**Os01g0940800 – Os01g0940800 protein, Oryza sativa**

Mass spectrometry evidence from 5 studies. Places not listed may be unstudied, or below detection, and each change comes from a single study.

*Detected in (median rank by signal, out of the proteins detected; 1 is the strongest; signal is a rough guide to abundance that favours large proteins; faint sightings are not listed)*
seedling — no. 900 of 4200 (1 study)
shoot (Oryza sativa with Rhizoctonia solani) — no. 1400 of 4300 (1 study)
leaf — no. 2000 of 7500 (3 studies, 780 to 3200)
shoot — no. 2300 of 4300 (1 study)

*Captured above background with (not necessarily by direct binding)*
pull-down from GPX1-overexpressing line vs wild type [pull-downs from native extracts of 2-week-old rice seedlings]: 4.4x (n=3)

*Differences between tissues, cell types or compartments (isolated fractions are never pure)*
seed vs leaf [Oryza sativa]: 5.7x lower (n=3)